# Proteome of human 2-cell stage embryos [1-434 of 6086]

Human 2-cell embryos were obtained as clinically discarded material from in vitro fertilization and analysed whole by label-free mass spectrometry. At this stage the embryo still runs mostly on proteins and RNAs stored in the egg, because the human embryonic genome is not fully activated until around the 4- to 8-cell stage.

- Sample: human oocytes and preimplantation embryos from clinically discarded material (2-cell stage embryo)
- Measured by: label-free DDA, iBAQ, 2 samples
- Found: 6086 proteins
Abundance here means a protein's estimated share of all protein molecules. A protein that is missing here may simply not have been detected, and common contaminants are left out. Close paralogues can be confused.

- UCHL1 Ubiquitin carboxyl-terminal hydrolase isozyme L1 [11%]
- RPS27A Ubiquitin-ribosomal protein eS31 fusion protein [6.2%]
- TCL1A T-cell leukemia/lymphoma protein 1A [4.6%]
- MVP Major vault protein [3.3%]
- PADI6 Inactive protein-arginine deiminase type-6 [3%]
- ACTB Actin, cytoplasmic 1 [1.7%]
- OOEP Oocyte-expressed protein homolog [1.6%]
- AKR1B1 Aldo-keto reductase family 1 member B1 [1.3%]
- HSP90AA1 Heat shock protein HSP 90-alpha [1.2%]
- TLE6 Transducin-like enhancer protein 6 [1.2%]
- NLRP5 NACHT, LRR and PYD domains-containing protein 5 [1.1%]
- HSPA5 Endoplasmic reticulum chaperone BiP [1.1%]
- NLRP2 NACHT, LRR and PYD domains-containing protein 2 [0.94%]
- HSPE1 10 kDa heat shock protein, mitochondrial [0.91%]
- SOD1 Superoxide dismutase [Cu-Zn] [0.85%]
- HSP90B1 Endoplasmin [0.83%]
- HSPA8 Heat shock cognate 71 kDa protein [0.8%]
- PDIA3 Protein disulfide-isomerase A3 [0.79%]
- NLRP13 NACHT, LRR and PYD domains-containing protein 13 [0.75%]
- GLRX Glutaredoxin-1 [0.72%]
- CRYZ Quinone oxidoreductase [0.69%]
- TMSB4X Thymosin beta-4 [0.69%]
- PDCD5 Programmed cell death protein 5 [0.68%]
- CALR Calreticulin [0.65%]
- HSPB1 Heat shock protein beta-1 [0.64%]
- PPIA Peptidyl-prolyl cis-trans isomerase A [0.58%]
- ARG2 Arginase-2, mitochondrial [0.58%]
- GSTM3 Glutathione S-transferase Mu 3 [0.58%]
- PARK7 Parkinson disease protein 7 [0.56%]
- PKM Pyruvate kinase PKM [0.56%]
- NLRP9 NACHT, LRR and PYD domains-containing protein 9 [0.55%]
- CRYM Ketimine reductase mu-crystallin [0.55%]
- NLRP7 NACHT, LRR and PYD domains-containing protein 7 [0.55%]
- LGALS1 Galectin-1 [0.5%]
- HSPD1 60 kDa heat shock protein, mitochondrial [0.49%]
- HLA-DOA HLA class II histocompatibility antigen, DO alpha chain [0.49%]
- C1QBP Complement component 1 Q subcomponent-binding protein, mitochondrial [0.48%]
- DLST Dihydrolipoyllysine-residue succinyltransferase component of 2-oxoglutarate dehydrogenase complex, mitochondrial [0.48%]
- PDIA4 Protein disulfide-isomerase A4 [0.48%]
- KHDC3L KH domain-containing protein 3 [0.47%]
- HINT1 Adenosine 5'-monophosphoramidase HINT1 [0.47%]
- GAPDH Glyceraldehyde-3-phosphate dehydrogenase [0.47%]
- PGK1 Phosphoglycerate kinase 1 [0.46%]
- PFN1 Profilin-1 [0.44%]
- ARHGDIA Rho GDP-dissociation inhibitor 1 [0.43%]
- BPGM Bisphosphoglycerate mutase [0.42%]
- GKAP1 G kinase-anchoring protein 1 [0.41%]
- PEBP1 Phosphatidylethanolamine-binding protein 1 [0.41%]
- NLRP11 NACHT, LRR and PYD domains-containing protein 11 [0.41%]
- FTL Ferritin light chain [0.39%]
- SMS Spermine synthase [0.39%]
- DCTN3 Dynactin subunit 3 [0.38%]
- TXNDC17 Thioredoxin domain-containing protein 17 [0.37%]
- PPIB Peptidyl-prolyl cis-trans isomerase B [0.35%]
- EEF1A1/EEF1A1P5 Elongation factor 1-alpha 1 [0.35%]
- UBE2D3/UBE2D2 Ubiquitin-conjugating enzyme E2 D3 [0.35%]
- PGD 6-phosphogluconate dehydrogenase, decarboxylating [0.32%]
- GYG1 Glycogenin-1 [0.32%]
- TUBA1B Tubulin alpha-1B chain [0.31%]
- PDIA6 Protein disulfide-isomerase A6 [0.31%]
- LDHAL6A L-lactate dehydrogenase A-like 6A [0.29%]
- NPM2 Nucleoplasmin-2 [0.29%]
- TUBB8 Tubulin beta-8 chain [0.27%]
- G6PD Glucose-6-phosphate 1-dehydrogenase [0.27%]
- CKB Creatine kinase B-type [0.27%]
- CFL1 Cofilin-1 [0.26%]
- FH Fumarate hydratase, mitochondrial [0.25%]
- YWHAE 14-3-3 protein epsilon [0.24%]
- DYNLL1/DYNLL2 Dynein light chain 1, cytoplasmic [0.24%]
- ACTL8 Actin-like protein 8 [0.23%]
- MDH1 Malate dehydrogenase, cytoplasmic [0.22%]
- HSPA1B/HSPA1A Heat shock 70 kDa protein 1B [0.22%]
- GOT2 Aspartate aminotransferase, mitochondrial [0.22%]
- MBLAC2 Acyl-coenzyme A thioesterase MBLAC2 [0.22%]
- RAN GTP-binding nuclear protein Ran [0.22%]
- GDAP1 Ganglioside-induced differentiation-associated protein 1 [0.21%]
- CALM3/CALM2/CALM1 Calmodulin-3 [0.2%]
- ST13/ST13P4/ST13P5 Hsc70-interacting protein [0.2%]
- GNPDA2 Glucosamine-6-phosphate deaminase 2 [0.2%]
- FKBP2 Peptidyl-prolyl cis-trans isomerase FKBP2 [0.19%]
- PRDX1 Peroxiredoxin-1 [0.19%]
- OAT Ornithine aminotransferase, mitochondrial [0.19%]
- AHCY Adenosylhomocysteinase [0.18%]
- GPI Glucose-6-phosphate isomerase [0.18%]
- HSPA9 Stress-70 protein, mitochondrial [0.18%]
- UHRF1 E3 ubiquitin-protein ligase UHRF1 [0.18%]
- ATP5F1B ATP synthase F(1) complex subunit beta, mitochondrial [0.18%]
- EIF5A/EIF5AL1/EIF5A2 Eukaryotic translation initiation factor 5A-1 [0.18%]
- SOD2 Superoxide dismutase [Mn], mitochondrial [0.18%]
- IGF2BP3 Insulin-like growth factor 2 mRNA-binding protein 3 [0.17%]
- PRDX2 Peroxiredoxin-2 [0.17%]
- ACAT1 Acetyl-CoA acetyltransferase, mitochondrial [0.17%]
- EZR Ezrin [0.16%]
- GPX1 Glutathione peroxidase 1 [0.16%]
- CDK5 Cyclin-dependent kinase 5 [0.16%]
- MDH2 Malate dehydrogenase, mitochondrial [0.15%]
- YWHAZ 14-3-3 protein zeta/delta [0.15%]
- SARS2 Serine--tRNA ligase, mitochondrial [0.15%]
- PLIN3 Perilipin-3 [0.15%]
- TCL1B T-cell leukemia/lymphoma protein 1B [0.15%]
- ACOT13 Acyl-coenzyme A thioesterase 13 [0.14%]
- GRHPR Glyoxylate reductase/hydroxypyruvate reductase [0.14%]
- SLC25A5 ADP/ATP translocase 2 [0.14%]
- PCNA Proliferating cell nuclear antigen [0.14%]
- ALDOA Fructose-bisphosphate aldolase A [0.14%]
- TPI1 Triosephosphate isomerase [0.14%]
- NLRP4 NACHT, LRR and PYD domains-containing protein 4 [0.14%]
- P4HB Protein disulfide-isomerase [0.14%]
- NUDT5 ADP-sugar pyrophosphatase [0.13%]
- CYB5B Cytochrome b5 type B [0.13%]
- GSTP1 Glutathione S-transferase P [0.13%]
- GDI2 Rab GDP dissociation inhibitor beta [0.13%]
- UCHL3 Ubiquitin carboxyl-terminal hydrolase isozyme L3 [0.13%]
- ARF5 ADP-ribosylation factor 5 [0.13%]
- CSTB Cystatin-B [0.12%]
- PCMT1 Protein-L-isoaspartate(D-aspartate) O-methyltransferase [0.12%]
- ANXA7 Annexin A7 [0.12%]
- CLTC Clathrin heavy chain 1 [0.12%]
- WEE2 Wee1-like protein kinase 2 [0.12%]
- ATP5F1A ATP synthase F(1) complex subunit alpha, mitochondrial [0.12%]
- CCT2 T-complex protein 1 subunit beta [0.12%]
- CCT5 T-complex protein 1 subunit epsilon [0.12%]
- YWHAQ 14-3-3 protein theta [0.12%]
- NME2 Nucleoside diphosphate kinase B [0.12%]
- FABP5 Fatty acid-binding protein 5 [0.12%]
- OOSP4A Oocyte-secreted protein 4A [0.11%]
- TOMM34 Mitochondrial import receptor subunit TOM34 [0.11%]
- PRDX5 Peroxiredoxin-5, mitochondrial [0.11%]
- SKP1 S-phase kinase-associated protein 1 [0.11%]
- HSPA4 Heat shock 70 kDa protein 4 [0.11%]
- CANX Calnexin [0.11%]
- TCP1 T-complex protein 1 subunit alpha [0.11%]
- PRDX3 Thioredoxin-dependent peroxide reductase, mitochondrial [0.11%]
- NIPSNAP3A Protein NipSnap homolog 3A [0.11%]
- GLO1 Lactoylglutathione lyase [0.11%]
- CCT6A T-complex protein 1 subunit zeta [0.11%]
- ETFB Electron transfer flavoprotein subunit beta [0.1%]
- ERP29 Endoplasmic reticulum resident protein 29 [0.1%]
- EEF1D Elongation factor 1-delta [0.1%]
- CCT8 T-complex protein 1 subunit theta [0.099%]
- DSTN Destrin [0.098%]
- HSP90AB1 Heat shock protein HSP 90-beta [0.097%]
- SUGT1 Protein SGT1 homolog [0.096%]
- RAB2A Ras-related protein Rab-2A [0.096%]
- ABHD10 Palmitoyl-protein thioesterase ABHD10, mitochondrial [0.095%]
- RAB1A Ras-related protein Rab-1A [0.094%]
- ATAD3A ATPase family AAA domain-containing protein 3A [0.093%]
- FKBP1A Peptidyl-prolyl cis-trans isomerase FKBP1A [0.092%]
- TUBA4A Tubulin alpha-4A chain [0.092%]
- CCT3 T-complex protein 1 subunit gamma [0.092%]
- IDH3A Isocitrate dehydrogenase [NAD] subunit alpha, mitochondrial [0.09%]
- ALDH7A1 Alpha-aminoadipic semialdehyde dehydrogenase [0.089%]
- H2BC14/H2BC13/H2BC15/… Histone H2B type 1-M [0.088%]
- ENO1 Alpha-enolase [0.088%]
- TALDO1 Transaldolase [0.088%]
- SLC25A3 Solute carrier family 25 member 3 [0.088%]
- GNPDA1 Glucosamine-6-phosphate deaminase 1 [0.086%]
- WDR1 WD repeat-containing protein 1 [0.085%]
- CCT4 T-complex protein 1 subunit delta [0.084%]
- STIP1 Stress-induced-phosphoprotein 1 [0.084%]
- CCDC6 Coiled-coil domain-containing protein 6 [0.083%]
- CCNI2 Cyclin-I2 [0.083%]
- DLD Dihydrolipoyl dehydrogenase, mitochondrial [0.082%]
- ETFA Electron transfer flavoprotein subunit alpha, mitochondrial [0.082%]
- EPHX1 Epoxide hydrolase 1 [0.081%]
- LSM5 U6 snRNA-associated Sm-like protein LSm5 [0.08%]
- HYOU1 Hypoxia up-regulated protein 1 [0.08%]
- NASP Nuclear autoantigenic sperm protein [0.08%]
- EEF1G Elongation factor 1-gamma [0.079%]
- CCT7 T-complex protein 1 subunit eta [0.079%]
- ATOX1 Copper transport protein ATOX1 [0.079%]
- LSM2 U6 snRNA-associated Sm-like protein LSm2 [0.079%]
- YWHAG 14-3-3 protein gamma [0.077%]
- WDFY1 WD repeat and FYVE domain-containing protein 1 [0.077%]
- STOML2 Stomatin-like protein 2, mitochondrial [0.077%]
- UGP2 UTP--glucose-1-phosphate uridylyltransferase [0.077%]
- GSN Gelsolin [0.077%]
- AKR1A1 Aldo-keto reductase family 1 member A1 [0.076%]
- ACTC1 Actin, alpha cardiac muscle 1 [0.076%]
- VDAC2 Non-selective voltage-gated ion channel VDAC2 [0.076%]
- ARL3 ADP-ribosylation factor-like protein 3 [0.075%]
- ECH1 Delta(3,5)-Delta(2,4)-dienoyl-CoA isomerase, mitochondrial [0.074%]
- RAB11B Ras-related protein Rab-11B [0.073%]
- ECHS1 Enoyl-CoA hydratase, mitochondrial [0.073%]
- TSN Translin [0.072%]
- REXO2 Oligoribonuclease, mitochondrial [0.071%]
- OGDH 2-oxoglutarate dehydrogenase complex component E1 [0.071%]
- ASTL Astacin-like metalloendopeptidase [0.07%]
- UBE2L3/UBE2L5 Ubiquitin-conjugating enzyme E2 L3 [0.07%]
- PTRHD1 Putative peptidyl-tRNA hydrolase PTRHD1 [0.07%]
- ATP5F1D ATP synthase F(1) complex subunit delta, mitochondrial [0.069%]
- NAP1L4 Nucleosome assembly protein 1-like 4 [0.067%]
- YBX2 Y-box-binding protein 2 [0.067%]
- BCAP31 B-cell receptor-associated protein 31 [0.067%]
- RAB6A Ras-related protein Rab-6A [0.066%]
- TRAP1 Heat shock protein 75 kDa, mitochondrial [0.066%]
- H3-3A/H3-4/H3-5 Histone H3.3 [0.066%]
- NSF Vesicle-fusing ATPase [0.066%]
- PITRM1 Presequence protease, mitochondrial [0.066%]
- DNAJC9 DnaJ homolog subfamily C member 9 [0.065%]
- UBE2N/UBE2NL Ubiquitin-conjugating enzyme E2 N [0.065%]
- MYDGF Myeloid-derived growth factor [0.065%]
- YWHAB 14-3-3 protein beta/alpha [0.065%]
- GOT1 Aspartate aminotransferase, cytoplasmic [0.064%]
- YWHAH 14-3-3 protein eta [0.064%]
- BANF1 Barrier-to-autointegration factor [0.064%]
- DNAJB11 DnaJ homolog subfamily B member 11 [0.064%]
- LRPAP1 Alpha-2-macroglobulin receptor-associated protein [0.062%]
- NEDD8 Ubiquitin-like protein NEDD8 [0.062%]
- TPT1 Translationally-controlled tumor protein [0.062%]
- ATP5F1C ATP synthase F(1) complex subunit gamma, mitochondrial [0.062%]
- TUBB4B Tubulin beta-4B chain [0.062%]
- PRDX6 Peroxiredoxin-6 [0.062%]
- IMPA1 Inositol monophosphatase 1 [0.061%]
- PTGES3 Prostaglandin E synthase 3 [0.061%]
- USP5 Ubiquitin carboxyl-terminal hydrolase 5 [0.061%]
- AIFM1 Apoptosis-inducing factor 1, mitochondrial [0.061%]
- ATAD3B ATPase family AAA domain-containing protein 3B [0.061%]
- OTUB1 Ubiquitin thioesterase OTUB1 [0.06%]
- QDPR Dihydropteridine reductase [0.06%]
- ADSL Adenylosuccinate lyase [0.06%]
- RPLP2 Large ribosomal subunit protein P2 [0.06%]
- H4C1 Histone H4 [0.059%]
- ARL2 ADP-ribosylation factor-like protein 2 [0.059%]
- EEF1B2 Elongation factor 1-beta [0.059%]
- PCBP1 Poly(rC)-binding protein 1 [0.059%]
- AURKA Aurora kinase A [0.058%]
- RAC1 Ras-related C3 botulinum toxin substrate 1 [0.058%]
- RHOA Transforming protein RhoA [0.057%]
- ACADM Medium-chain specific acyl-CoA dehydrogenase, mitochondrial [0.057%]
- LSM3 U6 snRNA-associated Sm-like protein LSm3 [0.056%]
- PNMA8A Paraneoplastic antigen-like protein 8A [0.055%]
- GDI1 Rab GDP dissociation inhibitor alpha [0.055%]
- DNMT1 DNA (cytosine-5)-methyltransferase 1 [0.055%]
- GATD3 Glutamine amidotransferase-like class 1 domain-containing protein 3, mitochondrial [0.054%]
- LSM1 U6 snRNA-associated Sm-like protein LSm1 [0.054%]
- CEP112 Centrosomal protein of 112 kDa [0.054%]
- MESD LRP chaperone MESD [0.054%]
- ASF1A Histone chaperone ASF1A [0.054%]
- CLTA Clathrin light chain A [0.054%]
- BCAT2 Branched-chain-amino-acid aminotransferase, mitochondrial [0.054%]
- TTLL12 Tubulin--tyrosine ligase-like protein 12 [0.054%]
- ACTN4 Alpha-actinin-4 [0.053%]
- AIDA Axin interactor, dorsalization-associated protein [0.053%]
- ACO2 Aconitate hydratase, mitochondrial [0.053%]
- MRPL43 Large ribosomal subunit protein mL43 [0.053%]
- DNAJB1 DnaJ homolog subfamily B member 1 [0.053%]
- GFUS GDP-L-fucose synthase [0.053%]
- SNX12 Sorting nexin-12 [0.052%]
- KIAA0319L Dyslexia-associated protein KIAA0319-like protein [0.052%]
- CYB5R3 NADH-cytochrome b5 reductase 3 [0.051%]
- HADH Hydroxyacyl-coenzyme A dehydrogenase, mitochondrial [0.051%]
- MGST2 Microsomal glutathione S-transferase 2 [0.051%]
- ACAA1 3-ketoacyl-CoA thiolase, peroxisomal [0.05%]
- FBXO2 F-box only protein 2 [0.05%]
- IMPDH2 Inosine-5'-monophosphate dehydrogenase 2 [0.05%]
- GSR Glutathione reductase, mitochondrial [0.049%]
- RMDN3 Regulator of microtubule dynamics protein 3 [0.049%]
- PTGR1 Prostaglandin reductase 1 [0.049%]
- ATAD3C ATPase family AAA domain-containing protein 3C [0.048%]
- OPA1 Dynamin-like GTPase OPA1, mitochondrial [0.048%]
- FERMT2 Fermitin family homolog 2 [0.047%]
- RAB5B Ras-related protein Rab-5B [0.047%]
- RPS29 Small ribosomal subunit protein uS14 [0.047%]
- HPRT1 Hypoxanthine-guanine phosphoribosyltransferase [0.046%]
- DDX6 Probable ATP-dependent RNA helicase DDX6 [0.046%]
- ATP5IF1 ATPase inhibitor, mitochondrial [0.046%]
- TBCB Tubulin-folding cofactor B [0.045%]
- NSFL1C NSFL1 cofactor p47 [0.045%]
- FAHD2A Oxaloacetate tautomerase FAHD2A, mitochondrial [0.045%]
- ACTG1 Actin, cytoplasmic 2 [0.045%]
- IDH1 Isocitrate dehydrogenase [NADP] cytoplasmic [0.044%]
- ASMTL Probable bifunctional dTTP/UTP pyrophosphatase/methyltransferase protein [0.044%]
- H2AC14/H2AC12/H2AC11/… Histone H2A type 1-J [0.043%]
- AK1 Adenylate kinase isoenzyme 1 [0.043%]
- NME1 Nucleoside diphosphate kinase A [0.043%]
- NAP1L1 Nucleosome assembly protein 1-like 1 [0.043%]
- VCP Transitional endoplasmic reticulum ATPase [0.043%]
- PHB1 Prohibitin 1 [0.042%]
- ECI2 Enoyl-CoA delta isomerase 2 [0.042%]
- UBE2V2 Ubiquitin-conjugating enzyme E2 variant 2 [0.041%]
- PFN2 Profilin-2 [0.041%]
- MT-CO3 Cytochrome c oxidase subunit 3 [0.041%, seen in 1 of 2]
- KPNB1 Importin subunit beta-1 [0.04%]
- DDT/DDTL D-dopachrome decarboxylase [0.04%]
- PTPA Serine/threonine-protein phosphatase 2A activator [0.04%]
- CSRP1 Cysteine and glycine-rich protein 1 [0.04%]
- COPS7B COP9 signalosome complex subunit 7b [0.039%]
- MIF Macrophage migration inhibitory factor [0.039%]
- DIABLO Diablo IAP-binding mitochondrial protein [0.039%]
- TOMM20 Mitochondrial import receptor subunit TOM20 homolog [0.039%]
- AK4 Adenylate kinase 4, mitochondrial [0.039%]
- FKBP4 Peptidyl-prolyl cis-trans isomerase FKBP4 [0.038%]
- VAMP2 Vesicle-associated membrane protein 2 [0.038%]
- GANAB Neutral alpha-glucosidase AB [0.038%]
- TLE7 Transducin-like enhancer protein 7 [0.038%]
- CAP1 Adenylyl cyclase-associated protein 1 [0.037%]
- TXNDC5 Thioredoxin domain-containing protein 5 [0.037%]
- SPR Sepiapterin reductase [0.037%]
- TBCD Tubulin-specific chaperone D [0.037%]
- LANCL1 Glutathione S-transferase LANCL1 [0.036%]
- RALB Ras-related protein Ral-B [0.036%]
- CMPK1 UMP-CMP kinase [0.036%]
- EIF1AX/EIF1AY Eukaryotic translation initiation factor 1A, X-chromosomal [0.036%]
- PHB2 Prohibitin-2 [0.036%]
- PPM1F Protein phosphatase 1F [0.036%]
- LRRC59 Leucine-rich repeat-containing protein 59 [0.036%]
- TXNRD1 Thioredoxin reductase 1, cytoplasmic [0.035%]
- ACAT2 Acetyl-CoA acetyltransferase, cytosolic [0.035%]
- MTPN Myotrophin [0.035%]
- CISD1 CDGSH iron-sulfur domain-containing protein 1 [0.035%]
- EEF2 Elongation factor 2 [0.035%]
- DNAJC3 DnaJ homolog subfamily C member 3 [0.035%]
- NUDC Nuclear migration protein nudC [0.034%]
- ATP5PD ATP synthase peripheral stalk subunit d, mitochondrial [0.034%]
- HMGB3 High mobility group protein B3 [0.034%]
- PDHB Pyruvate dehydrogenase E1 component subunit beta, mitochondrial [0.034%]
- PAFAH1B1 Platelet-activating factor acetylhydrolase IB subunit beta [0.034%]
- APEH Acylamino-acid-releasing enzyme [0.034%]
- COPS6 COP9 signalosome complex subunit 6 [0.034%]
- VDAC3 Non-selective voltage-gated ion channel VDAC3 [0.034%]
- COPS4 COP9 signalosome complex subunit 4 [0.033%]
- DNM1L Dynamin-1-like protein [0.033%]
- TUFM Elongation factor Tu, mitochondrial [0.033%]
- PRKCSH Glucosidase 2 subunit beta [0.033%]
- ZP3 Zona pellucida sperm-binding protein 3 [0.033%]
- MAPRE1 Microtubule-associated protein RP/EB family member 1 [0.032%]
- MRPS14 Small ribosomal subunit protein uS14m [0.032%]
- AKR1B10 Aldo-keto reductase family 1 member B10 [0.032%]
- VDAC1 Non-selective voltage-gated ion channel VDAC1 [0.032%]
- IMMT MICOS complex subunit MIC60 [0.032%]
- RPS8 Small ribosomal subunit protein eS8 [0.032%]
- CAPZA2 F-actin-capping protein subunit alpha-2 [0.032%]
- AKR7A2 Aflatoxin B1 aldehyde reductase member 2 [0.032%]
- IARS2 Isoleucine--tRNA ligase, mitochondrial [0.032%]
- SUMO2/SUMO4/SUMO3 Small ubiquitin-related modifier 2 [0.032%]
- YBX1 Y-box-binding protein 1 [0.031%]
- TPM4 Tropomyosin alpha-4 chain [0.031%]
- FRAT2/FRAT1 GSK-3-binding protein FRAT2 [0.031%]
- MYCBP c-Myc-binding protein [0.031%]
- PDXK Pyridoxal kinase [0.03%]
- NAP1L5 Nucleosome assembly protein 1-like 5 [0.03%]
- CS Citrate synthase, mitochondrial [0.03%]
- ACAA2 3-ketoacyl-CoA thiolase, mitochondrial [0.03%]
- ARPC4 Actin-related protein 2/3 complex subunit 4 [0.03%]
- CDCA3 Cell division cycle-associated protein 3 [0.03%]
- LAD1 Ladinin-1 [0.03%]
- ETHE1 Persulfide dioxygenase ETHE1, mitochondrial [0.029%]
- CARHSP1 Calcium-regulated heat-stable protein 1 [0.029%]
- METRN Meteorin [0.029%]
- RTRAF RNA transcription, translation and transport factor protein [0.029%]
- ATP5PF ATP synthase peripheral stalk subunit F6, mitochondrial [0.029%]
- CNDP2 Cytosolic non-specific dipeptidase [0.029%]
- DCXR L-xylulose reductase [0.029%]
- LSM6 U6 snRNA-associated Sm-like protein LSm6 [0.029%]
- PSMD10 26S proteasome non-ATPase regulatory subunit 10 [0.028%]
- PGAM1 Phosphoglycerate mutase 1 [0.028%]
- IDH3B Isocitrate dehydrogenase [NAD] subunit beta, mitochondrial [0.028%]
- UBFD1 Ubiquitin domain-containing protein UBFD1 [0.028%]
- GABARAPL2 Gamma-aminobutyric acid receptor-associated protein-like 2 [0.028%]
- CAND1 Cullin-associated NEDD8-dissociated protein 1 [0.028%]
- ATP5MK ATP synthase F(0) complex subunit k, mitochondrial [0.028%]
- PRPS1 Ribose-phosphate pyrophosphokinase 1 [0.027%]
- SRSF3 Serine/arginine-rich splicing factor 3 [0.027%]
- SHMT2 Serine hydroxymethyltransferase, mitochondrial [0.027%]
- NENF Neudesin [0.027%]
- TXN Thioredoxin [0.027%]
- BOLA2 BolA-like protein 2 [0.027%]
- SAR1A Small COPII coat GTPase SAR1A [0.027%]
- METTL16 RNA N(6)-adenosine-methyltransferase METTL16 [0.026%]
- GRPEL1 GrpE protein homolog 1, mitochondrial [0.026%]
- TPM3 Tropomyosin alpha-3 chain [0.026%]
- EIF4A1 Eukaryotic initiation factor 4A-I [0.026%]
- VAPB Vesicle-associated membrane protein-associated protein B/C [0.026%]
- QSOX1 Sulfhydryl oxidase 1 [0.026%]
- ZNF320 Zinc finger protein 320 [0.026%, seen in 1 of 2]
- LCMT1 Leucine carboxyl methyltransferase 1 [0.026%]
- DNAJC13 DnaJ homolog subfamily C member 13 [0.026%]
- SFXN1 Sideroflexin-1 [0.026%]
- IDH3G Isocitrate dehydrogenase [NAD] subunit gamma, mitochondrial [0.026%]
- ALDH9A1 4-trimethylaminobutyraldehyde dehydrogenase [0.026%]
- ISOC1 Isochorismatase domain-containing protein 1 [0.026%]
- ACADVL Very long-chain specific acyl-CoA dehydrogenase, mitochondrial [0.026%]
- PDHA1 Pyruvate dehydrogenase E1 component subunit alpha, somatic form, mitochondrial [0.025%]
- SLC25A4 ADP/ATP translocase 1 [0.025%]
- ACTR3 Actin-related protein 3 [0.025%]
- SDF2L1 Stromal cell-derived factor 2-like protein 1 [0.025%]
- COPS8 COP9 signalosome complex subunit 8 [0.025%]
- CHCHD3 MICOS complex subunit MIC19 [0.025%]
- PHPT1 14 kDa phosphohistidine phosphatase [0.025%]
- TECR Very-long-chain enoyl-CoA reductase [0.025%]
- HSD17B10 3-hydroxyacyl-CoA dehydrogenase type-2 [0.025%]
- GPD1 Glycerol-3-phosphate dehydrogenase [NAD(+)], cytoplasmic [0.025%]
- PSMA7 Proteasome subunit alpha type-7 [0.025%]
- UBA1 Ubiquitin-like modifier-activating enzyme 1 [0.025%]
- UBA6 Ubiquitin-like modifier-activating enzyme 6 [0.025%]
- PARL Presenilin-associated rhomboid-like protein, mitochondrial [0.025%]
- TAGLN2 Transgelin-2 [0.024%]
- SSBP1 Single-stranded DNA-binding protein, mitochondrial [0.024%]
- TBCA Tubulin-specific chaperone A [0.024%]
- FKBP3 Peptidyl-prolyl cis-trans isomerase FKBP3 [0.024%]
- COMMD1 COMM domain-containing protein 1 [0.024%]
- FIS1 Mitochondrial fission 1 protein [0.024%]
- CLTB Clathrin light chain B [0.024%]
- ARF1 ADP-ribosylation factor 1 [0.023%]
- MRPL24 Large ribosomal subunit protein uL24m [0.023%]
- PSMA5 Proteasome subunit alpha type-5 [0.023%]
- LSM14B Protein LSM14 homolog B [0.023%]
- SUCLA2 Succinate--CoA ligase [ADP-forming] subunit beta, mitochondrial [0.023%]
- CSE1L Exportin-2 [0.023%]
- COPZ1 Coatomer subunit zeta-1 [0.023%]
- SET/SETSIP Protein SET [0.023%]
- CDC37 Hsp90 co-chaperone Cdc37 [0.023%]
- CFL2 Cofilin-2 [0.023%]
- TAF12 Transcription initiation factor TFIID subunit 12 [0.023%]
- MRPL22 Large ribosomal subunit protein uL22m [0.022%]
- ANXA6 Annexin A6 [0.022%]
- EIF1 Eukaryotic translation initiation factor 1 [0.022%]
- NPM1 Nucleophosmin [0.022%]
- DNAJA1 DnaJ homolog subfamily A member 1 [0.022%]
- PSMB3 Proteasome subunit beta type-3 [0.022%]
- MANF Mesencephalic astrocyte-derived neurotrophic factor [0.022%]
- SYNJ2BP Synaptojanin-2-binding protein [0.022%]
- RAB7A Ras-related protein Rab-7a [0.022%]
- TKT Transketolase [0.022%]
- TAF5L TAF5-like RNA polymerase II p300/CBP-associated factor-associated factor 65 kDa subunit 5L [0.022%]
- ERLEC1 Endoplasmic reticulum lectin 1 [0.022%]
- RPL18A Large ribosomal subunit protein eL20 [0.022%]
- CHCHD2/CHCHD2P9 Coiled-coil-helix-coiled-coil-helix domain-containing protein 2 [0.022%]
- ARPC1B Actin-related protein 2/3 complex subunit 1B [0.021%]
- ACOT9 Acyl-coenzyme A thioesterase 9, mitochondrial [0.021%]
- CACYBP Calcyclin-binding protein [0.021%]
- SLC25A1 Tricarboxylate transport protein, mitochondrial [0.021%]
- PITPNA Phosphatidylinositol transfer protein alpha isoform [0.021%]

The most abundant proteins are still maternal ones made during oogenesis, such as UCHL1, TCL1A, PADI6, OOEP, TLE6 and several NLRP family members of the subcortical maternal complex. Embryos discarded at this stage are often developmentally delayed or of poor quality, so they may not reflect typical 2-cell embryos.